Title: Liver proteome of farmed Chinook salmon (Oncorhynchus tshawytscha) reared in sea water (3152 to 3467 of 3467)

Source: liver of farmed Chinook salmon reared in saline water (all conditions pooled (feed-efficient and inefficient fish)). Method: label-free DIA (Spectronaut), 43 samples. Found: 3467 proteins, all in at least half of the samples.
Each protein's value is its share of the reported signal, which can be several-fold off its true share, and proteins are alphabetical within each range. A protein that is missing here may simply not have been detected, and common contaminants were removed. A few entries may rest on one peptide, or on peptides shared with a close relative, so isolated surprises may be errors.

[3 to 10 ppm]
* XP_024229112.1 (probable N-acetyltransferase 16)
* XP_024229269.1 (phosphatidylinositol 3-kinase catalytic subunit type 3-like)
* XP_024229663.1 (fatty acid-binding protein, intestinal-like)
* XP_024229693.1 (glycogen phosphorylase, muscle form-like)
* XP_024229968.1 (receptor-type tyrosine-protein phosphatase F-like)
* XP_024230050.1 (ubiquinol-cytochrome-c reductase complex assembly factor 2)
* XP_024230306.1 (phosphatidylinositol 5-phosphate 4-kinase type-2 alpha isoform X1)
* XP_024230756.1 (leucine zipper transcription factor-like protein 1 isoform X1)
* XP_024230889.1 (F-box/WD repeat-containing protein 12)
* XP_024230898.1 (nuclear pore membrane glycoprotein 210)
* XP_024231002.1 (vesicle-associated membrane protein-associated protein B-like)
* XP_024231638.1 (uncharacterized protein LOC112216137 isoform X1)
* XP_024231801.1 (microtubule-associated protein RP/EB family member 1-like isoform X1)
* XP_024231831.1 (tyrosine-protein phosphatase non-receptor type 1-like)
* XP_024233183.1 (ubiquitin carboxyl-terminal hydrolase 4-like)
* XP_024233525.1 (galectin-8-like)
* XP_024233747.1 (signal transducer and activator of transcription 1-alpha/beta-like isoform X1)
* XP_024233875.1 (adenylosuccinate synthetase isozyme 1 B)
* XP_024233927.1 (protein ABHD1-like isoform X1)
* XP_024234309.1 (ribosomal oxygenase 1-like)
* XP_024234709.1 (mannose-6-phosphate isomerase)
* XP_024234874.1 (junctional adhesion molecule A-like)
* XP_024234999.1 (group XV phospholipase A2-like isoform X1)
* XP_024235367.1 (lipase maturation factor 2)
* XP_024235604.1 (thromboxane-A synthase-like)
* XP_024235717.1 (engulfment and cell motility protein 3-like isoform X1)
* XP_024235835.1 (F-actin-capping protein subunit alpha-2)
* XP_024236113.1 (C-type lectin domain family 12 member B-like)
* XP_024236178.1 (aminopeptidase Ey-like)
* XP_024236320.1 (WD repeat-containing protein 5)
* XP_024236679.1 (pumilio homolog 3-like isoform X1)
* XP_024237369.1 (NADPH-dependent diflavin oxidoreductase 1)
* XP_024237502.1 (mitoguardin 2 isoform X1)
* XP_024238112.1 (dedicator of cytokinesis protein 2-like)
* XP_024238286.1 (cadherin-related family member 2-like)
* XP_024238374.1 (5-phosphohydroxy-L-lysine phospho-lyase-like isoform X1)
* XP_024238533.1 (DNA replication licensing factor mcm7-like)
* XP_024238885.1 (N(4)-(beta-N-acetylglucosaminyl)-L-asparaginase)
* XP_024239568.1 (eukaryotic translation initiation factor 4B-like isoform X1)
* XP_024239714.1 (ubiquitin carboxyl-terminal hydrolase 11-like)
* XP_024240321.1 (cation-transporting ATPase 13A2-like)
* XP_024240563.1 (poly(rC)-binding protein 2-like isoform X4)
* XP_024240781.1 (RNA-binding protein 39-like isoform X1)
* XP_024240874.1 (deoxynucleoside triphosphate triphosphohydrolase SAMHD1-like isoform X1)
* XP_024241036.1 (testis-expressed protein 10)
* XP_024241073.1 (tyrosine-protein phosphatase non-receptor type 23)
* XP_024241155.1 (protein S100-A1-like)
* XP_024242110.1 (RNA-binding protein PNO1)
* XP_024242759.1 (alpha-N-acetylglucosaminidase isoform X1)
* XP_024243502.1 (interferon-induced protein with tetratricopeptide repeats 5-like isoform X1)
* XP_024243590.1 (poly)
* XP_024243999.1 (golgin subfamily A member 4 isoform X1)
* XP_024244021.1 (proteasome activator complex subunit 4 isoform X1)
* XP_024244181.1 (peptidyl-prolyl cis-trans isomerase A-like)
* XP_024244500.1 (formimidoyltransferase-cyclodeaminase-like isoform X1)
* XP_024244611.1 (myosin light chain kinase, smooth muscle-like)
* XP_024244795.1 (KDEL motif-containing protein 1)
* XP_024244984.1 (NADP-dependent malic enzyme-like)
* XP_024245285.1 (coiled-coil domain-containing protein 93-like isoform X1)
* XP_024246545.1 (hydroperoxide isomerase ALOXE3-like)
* XP_024246718.1 (kinesin-1 heavy chain isoform X1)
* XP_024247299.1 (biliverdin reductase A-like)
* XP_024247498.1 (extended synaptotagmin-2-B-like isoform X1)
* XP_024247595.1 (ATP-binding cassette sub-family D member 3-like isoform X1)
* XP_024247723.1 (septin-2-like isoform X3)
* XP_024247737.1 (nucleolin-like)
* XP_024248138.1 (oxidation resistance protein 1-like isoform X1)
* XP_024248521.1 (microtubule-associated protein 4-like isoform X6)
* XP_024248534.1 (solute carrier family 12 member 7-like isoform X3)
* XP_024249145.1 (alpha-1,2-mannosyltransferase ALG9)
* XP_024249345.1 (m7GpppX diphosphatase)
* XP_024249432.1 (14-3-3 protein epsilon-like isoform X1)
* XP_024249529.1 (probable assembly chaperone of rpl4)
* XP_024249597.1 (myb-binding protein 1A-like protein)
* XP_024249980.1 (unconventional myosin-Ic-like)
* XP_024250103.1 (protein disulfide-isomerase A3-like)
* XP_024250437.1 (MICOS complex subunit MIC26 isoform X1)
* XP_024250639.1 (28S ribosomal protein S31, mitochondrial)
* XP_024250888.1 (cathepsin K-like)
* XP_024251006.1 (U5 small nuclear ribonucleoprotein 40 kDa protein-like)
* XP_024251199.1 (uncharacterized protein LOC112229541)
* XP_024251462.1 (interferon-induced protein 44-like)
* XP_024251522.1 (glycosylated lysosomal membrane protein)
* XP_024251926.1 (GATOR complex protein MIOS-like)
* XP_024252007.1 (hormone-sensitive lipase-like)
* XP_024252018.1 (NAD(P)H-hydrate epimerase)
* XP_024253033.1 (torsin-1A-like isoform X1)
* XP_024253158.1 (intracellular hyaluronan-binding protein 4-like isoform X1)
* XP_024253589.1 (U3 small nucleolar RNA-associated protein 14 homolog A-like)
* XP_024253601.1 (matrin-3-like isoform X1)
* XP_024253788.1 (peroxiredoxin-5, mitochondrial-like)
* XP_024254664.1 (synembryn-B-like isoform X1)
* XP_024254752.1 (integrator complex subunit 3-like)
* XP_024254825.1 (cytoplasmic dynein 1 light intermediate chain 2-like isoform X1)
* XP_024255031.1 (metaxin-2-like isoform X1)
* XP_024255052.1 (cysteine--tRNA ligase, mitochondrial-like isoform X1)
* XP_024255060.1 (RNA cytidine acetyltransferase-like)
* XP_024255204.1 (plectin-like isoform X13)
* XP_024255423.1 (cold shock domain-containing protein E1-like isoform X1)
* XP_024255550.1 (GRIP1-associated protein 1-like isoform X1)
* XP_024256074.1 (Golgi resident protein GCP60-like isoform X1)
* XP_024256432.1 (E3 ubiquitin-protein ligase UBR1-like)
* XP_024256670.1 (F-actin-uncapping protein LRRC16A-like isoform X1)
* XP_024256982.1 (vacuolar protein sorting-associated protein 33A-like)
* XP_024257260.1 (ER lumen protein-retaining receptor 2)
* XP_024258054.1 (differentially expressed in FDCP 6-like isoform X1)
* XP_024258485.1 (serine/threonine-protein phosphatase 6 catalytic subunit)
* XP_024258837.1 (phosducin-like protein 3)
* XP_024258964.1 (glutamate-rich WD repeat-containing protein 1-like)
* XP_024258991.1 (pyruvate dehydrogenase kinase, isozyme 3)
* XP_024259054.1 (serine/arginine-rich splicing factor 2-like isoform X1)
* XP_024259396.1 (integrin beta-2-like)
* XP_024259474.1 (apolipoprotein Eb-like isoform X1)
* XP_024259776.1 (egl nine homolog 1-like isoform X1)
* XP_024259951.1 (AP-1 complex subunit gamma-1-like isoform X1)
* XP_024260236.1 (zinc finger protein 883-like)
* XP_024260635.1 (COBW domain-containing protein 1-like)
* XP_024260926.1 (platelet-activating factor acetylhydrolase IB subunit beta-like)
* XP_024260945.1 (peptidyl-prolyl cis-trans isomerase NIMA-interacting 4)
* XP_024261016.1 (Golgi resident protein GCP60-like isoform X1)
* XP_024261467.1 (constitutive coactivator of PPAR-gamma-like protein 1, partial)
* XP_024261660.1 (L-rhamnose-binding lectin CSL1 isoform X1)
* XP_024261797.1 (NADH dehydrogenase [ubiquinone] flavoprotein 2, mitochondrial-like)
* XP_024261807.1 (cytochrome P450 2K1-like)
* XP_024261870.1 (myotubularin-like)
* XP_024261974.1 (cleavage stimulation factor subunit 1)
* XP_024262021.1 (zinc finger CCCH domain-containing protein 14 isoform X1)
* XP_024262025.1 (translation initiation factor eIF-2B subunit beta-like)
* XP_024262116.1 (protein S100-A5-like)
* XP_024262220.1 (F-BAR domain only protein 2-like)
* XP_024262350.1 (EMILIN-1-like)
* XP_024262405.1 (uncharacterized protein LOC112238036)
* XP_024262446.1 (KN motif and ankyrin repeat domain-containing protein 1-like)
* XP_024262643.1 (methionine synthase-like)
* XP_024263212.1 (p21-activated protein kinase-interacting protein 1 isoform X1)
* XP_024263277.1 (butyrophilin-like protein 10)
* XP_024263727.1 (lanC-like protein 1)
* XP_024264088.1 (maestro heat-like repeat-containing protein family member 1 isoform X1)
* XP_024264312.1 (bifunctional 3'-phosphoadenosine 5'-phosphosulfate synthase 1-like, partial)
* XP_024264426.1 (NLR family CARD domain-containing protein 3-like isoform X1)
* XP_024264621.1 (stromal cell-derived factor 2-like)
* XP_024264762.1 (rho GTPase-activating protein 17-like)
* XP_024265411.1 (THUMP domain-containing protein 1, partial)
* XP_024266024.1 (acidic leucine-rich nuclear phosphoprotein 32 family member E-like)
* XP_024266091.1 (microfibril-associated glycoprotein 4-like)
* XP_024267167.1 (acyl-CoA dehydrogenase family member 10-like)
* XP_024267668.1 (mitochondrial import inner membrane translocase subunit TIM50-like)
* XP_024268217.1 (SWI/SNF complex subunit SMARCC1-like)
* XP_024268323.1 (ATP synthase subunit delta, mitochondrial-like)
* XP_024268519.1 (transmembrane protein 43)
* XP_024268731.1 (ATP-binding cassette sub-family A member 1-like isoform X1)
* XP_024269328.1 (uncharacterized protein LOC112245445 isoform X1)
* XP_024269345.1 (cytospin-A-like isoform X1)
* XP_024269401.1 (integrin alpha-X-like, partial)
* XP_024269488.1 (nicotinate-nucleotide pyrophosphorylase [carboxylating]-like isoform X1)
* XP_024269514.1 (regulatory-associated protein of mTOR-like)
* XP_024270952.1 (band 4.1-like protein 5 isoform X1)
* XP_024271370.1 (nucleolar protein 6-like)
* XP_024272020.1 (cellular nucleic acid-binding protein-like)
* XP_024272360.1 (importin subunit alpha-6)
* XP_024272576.1 (NLR family CARD domain-containing protein 3-like)
* XP_024272994.1 (NAD-dependent malic enzyme, mitochondrial)
* XP_024272999.1 (macrophage-expressed gene 1 protein)
* XP_024273309.1 (PDZ and LIM domain protein 2-like)
* XP_024274536.1 (N-acetylgalactosamine-6-sulfatase isoform X1)
* XP_024274637.1 (pre-mRNA-splicing factor ATP-dependent RNA helicase PRP16-like isoform X1)
* XP_024274692.1 (E3 ubiquitin-protein ligase NEDD4 isoform X1)
* XP_024274861.1 (CD81 antigen-like)
* XP_024275012.1 (UDP-N-acetylhexosamine pyrophosphorylase-like isoform X1)
* XP_024275555.1 (protein CEBPZOS)
* XP_024275697.1 (zinc finger protein 622 isoform X1)
* XP_024275797.1 (gap junction Cx32.2 protein-like isoform X1)
* XP_024275962.1 (non-histone chromosomal protein HMG-14A-like)
* XP_024276210.1 (lamin-B receptor-like isoform X1)
* XP_024276351.1 (protein Z-dependent protease inhibitor-like)
* XP_024277039.1 (mitochondrial import inner membrane translocase subunit TIM44)
* XP_024277187.1 (guanine nucleotide-binding protein subunit alpha-11-like isoform X1)
* XP_024277476.1 (lysosome-associated membrane glycoprotein 3-like)
* XP_024277557.1 (ubiquitin carboxyl-terminal hydrolase 24-like)
* XP_024278007.1 (valacyclovir hydrolase)
* XP_024278181.1 (eukaryotic translation initiation factor 3 subunit J-A-like)
* XP_024278183.1 (uncharacterized protein LOC112251450 isoform X1)
* XP_024278742.1 (nuclear factor 1 A-type isoform X3)
* XP_024278766.1 (ELAV-like protein 1 isoform X1)
* XP_024279512.1 (protein FAM185A isoform X1)
* XP_024279781.1 (T-complex protein 11-like protein 1)
* XP_024279848.1 (nuclear pore complex protein Nup160 isoform X1)
* XP_024279914.1 (neuronal cell adhesion molecule-like)
* XP_024279942.1 (phosphate carrier protein, mitochondrial isoform X1)
* XP_024280368.1 (acetyl-coenzyme A synthetase 2-like, mitochondrial)
* XP_024281026.1 (TBC1 domain family member 23)
* XP_024281614.1 (desmin-like)
* XP_024281904.1 (protein S100-B-like)
* XP_024281942.1 (intersectin-1-like)
* XP_024282004.1 (heat shock 70 kDa protein 12A-like isoform X1)
* XP_024282474.1 (WD repeat-containing protein 82)
* XP_024282555.1 (bactericidal permeability-increasing protein-like)
* XP_024283087.1 (5'-AMP-activated protein kinase subunit gamma-1)
* XP_024283670.1 (interferon-induced protein 44-like)
* XP_024283697.1 (calpastatin-like)
* XP_024283952.1 (probable ubiquitin carboxyl-terminal hydrolase FAF-X)
* XP_024284154.1 (interferon-induced protein 44-like)
* XP_024284415.1 (EMILIN-1-like)
* XP_024284671.1 (trafficking protein particle complex subunit 11 isoform X1)
* XP_024284736.1 (COMM domain-containing protein 5-like)
* XP_024284921.1 (integrator complex subunit 10 isoform X1)
* XP_024285192.1 (elongator complex protein 1-like isoform X1)
* XP_024285498.1 (uncharacterized protein LOC112256458)
* XP_024285578.1 (isoamyl acetate-hydrolyzing esterase 1 homolog)
* XP_024285695.1 (UDP-glucose 4-epimerase-like isoform X1)
* XP_024286200.1 (ras and Rab interactor 3-like)
* XP_024287317.1 (THO complex subunit 2-like)
* XP_024287376.1 (solute carrier family 12 member 9-like)
* XP_024287477.1 (autophagy-related protein 101)
* XP_024287814.1 (vacuolar protein sorting-associated protein 11 homolog)
* XP_024289233.1 (ribosomal L1 domain-containing protein 1-like isoform X1)
* XP_024289779.1 (myosin-11-like)
* XP_024289936.1 (GTP-binding protein 1)
* XP_024289942.1 (polypyrimidine tract-binding protein 3-like, partial)
* XP_024290180.1 (E3 ubiquitin-protein ligase TRIM39-like)
* XP_024290276.1 (calpain-1 catalytic subunit-like)
* XP_024290345.1 (non-lysosomal glucosylceramidase)
* XP_024290535.1 (focadhesin isoform X1)
* XP_024290558.1 (DENN domain-containing protein 4C-like isoform X1)
* XP_024290612.1 (DNA-directed RNA polymerase II subunit RPB1-like)
* XP_024290751.1 (oligosaccharyltransferase complex subunit ostc-like)
* XP_024290910.1 (parafibromin-like)
* XP_024291171.1 (polypyrimidine tract-binding protein 2-like isoform X1)
* XP_024291274.1 (ATP-dependent 6-phosphofructokinase, platelet type-like isoform X1)
* XP_024291282.1 (nucleolar GTP-binding protein 1-like)
* XP_024291751.1 (angiopoietin-related protein 1-like)
* XP_024291801.1 (telomerase protein component 1)
* XP_024292253.1 (retinoic acid receptor RXR-beta-A-like)
* XP_024292589.1 (EMILIN-1-like)
* XP_024292755.1 (spectrin beta chain, erythrocytic-like)
* XP_024293404.1 (rab3 GTPase-activating protein non-catalytic subunit-like)
* XP_024293439.1 (NLR family CARD domain-containing protein 3-like)
* XP_024294422.1 (U4/U6.U5 tri-snRNP-associated protein 2-like)
* XP_024294742.1 (hepatocyte nuclear factor 1-alpha isoform X1)
* XP_024295458.1 (molybdenum cofactor biosynthesis protein 1-like isoform X1)
* XP_024295480.1 (WD repeat-containing protein 43-like)
* XP_024295751.1 (glutamine-dependent NAD(+) synthetase)
* XP_024295902.1 (pyruvate kinase PKM-like isoform X1)
* XP_024296022.1 (SAFB-like transcription modulator)
* XP_024296154.1 (plakophilin-3-like isoform X1)
* XP_024296662.1 (collagen alpha-2(I) chain isoform X3)
* XP_024297201.1 (rho guanine nucleotide exchange factor 2-like)
* XP_024297365.1 (class I histocompatibility antigen, F10 alpha chain-like)
* XP_024297406.1 (H-2 class I histocompatibility antigen, Q9 alpha chain-like)
* XP_024297407.1 (tapasin-like)
* XP_024297506.1 (splicing factor, proline- and glutamine-rich-like)
* XP_024297600.1 (zinc finger CCCH domain-containing protein 18-like)
* XP_024297691.1 (exosome complex component RRP42)
* XP_024297746.1 (protein IWS1 homolog isoform X1)
* XP_024297767.1 (ATP-binding cassette sub-family F member 3)
* XP_024297797.1 (beta-2-glycoprotein 1-like)
* XP_024297905.1 (probable helicase with zinc finger domain)
* XP_024297990.1 (transcription elongation factor SPT5 isoform X1)
* XP_024298213.1 (eukaryotic translation initiation factor 3 subunit K-like)
* XP_024298376.1 (alpha-2-macroglobulin-like)
* XP_024298576.1 (protein NipSnap homolog 2-like)
* XP_024298632.1 (transcription elongation factor SPT6-like)
* XP_024299092.1 (mid1-interacting protein 1A-like)
* XP_024299457.1 (caveolae-associated protein 2-like)
* XP_024300061.1 (copine-3-like isoform X2)
* XP_024300103.1 (ATPase inhibitor A, mitochondrial-like)
* XP_024300233.1 (NLR family member X1)
* XP_024300243.1 (porphobilinogen deaminase-like isoform X1)
* XP_024300330.1 (neuroblast differentiation-associated protein AHNAK-like isoform X1)
* XP_024300677.1 (spartin-like isoform X1)
* XP_024300939.1 (nucleoredoxin-like isoform X1)
* XP_024301217.1 (serpin H1-like)
* XP_024301364.1 (ADP-ribosylation factor-related protein 1-like isoform X1)
* XP_024301425.1 (TRPM8 channel-associated factor homolog)
* XP_024301707.1 (apoptotic protease-activating factor 1-like isoform X1)

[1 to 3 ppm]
* AAC78421.1 (MHC class I alpha-2, partial)
* XP_024231041.1 (monoglyceride lipase-like)
* XP_024233536.1 (CCAAT/enhancer-binding protein zeta isoform X1)
* XP_024233831.1 (uncharacterized protein LOC112217640 isoform X1)
* XP_024235998.1 (inositol 1,4,5-trisphosphate receptor type 2-like)
* XP_024236710.1 (phosphatidylinositol 4-kinase alpha-like)
* XP_024239052.1 (O-acetyl-ADP-ribose deacetylase MACROD1-like)
* XP_024243440.1 (HEAT repeat-containing protein 1)
* XP_024245671.1 (extracellular serine/threonine protein kinase FAM20C-like)
* XP_024261914.1 (trehalase)
* XP_024262518.1 (MOB-like protein phocein isoform X3)
* XP_024264105.1 (ankyrin repeat and SAM domain-containing protein 4B-like)
* XP_024264225.1 (protein FAM111A-like)
* XP_024266932.1 (ribosome-binding protein 1-like, partial)
* XP_024270712.1 (COP9 signalosome complex subunit 7a-like)
* XP_024273465.1 (THO complex subunit 5 homolog)
* XP_024274723.1 (transcriptional repressor CTCF-like isoform X1)
* XP_024280363.1 (cullin-9-like)
* XP_024282496.1 (zinc finger SWIM domain-containing protein 8-like isoform X1)
* XP_024283233.1 (LIM domain and actin-binding protein 1-like isoform X1)
* XP_024283488.1 (double-stranded RNA-binding protein Staufen homolog 1-like isoform X1)
* XP_024284552.1 (integrator complex subunit 5-like)
* XP_024286308.1 (calpain-3-like)
* XP_024287532.1 (centromere protein V-like isoform X1)
* XP_024288865.1 (PHD finger-like domain-containing protein 5A isoform X1)
* XP_024289189.1 (trafficking protein particle complex subunit 5-like)
* XP_024289211.1 (calponin-1-like)
* XP_024289676.1 (zinc finger ZZ-type and EF-hand domain-containing protein 1)
* XP_024291113.1 (solute carrier family 25 member 36-A)
* XP_024291189.1 (calreticulin-like isoform X1)
* XP_024294671.1 (carnitine O-acetyltransferase-like)
* XP_024295853.1 (protein RRP5 homolog)
* XP_024297136.1 (trafficking protein particle complex subunit 9-like)
* XP_024298201.1 (thymus-specific serine protease-like)

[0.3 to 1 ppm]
* XP_024233712.1 (mediator of RNA polymerase II transcription subunit 23 isoform X1)
* XP_024264967.1 (protein dopey-2-like isoform X1)
* XP_024277808.1 (vitellogenin-like)
* XP_024283616.1 (transmembrane protein 82-like isoform X1)
* XP_024290125.1 (proline-, glutamic acid- and leucine-rich protein 1-like, partial)
* XP_024297510.1 (elongin-A-like isoform X1)

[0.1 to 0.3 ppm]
* XP_024278148.1 (prothymosin alpha-A-like isoform X1)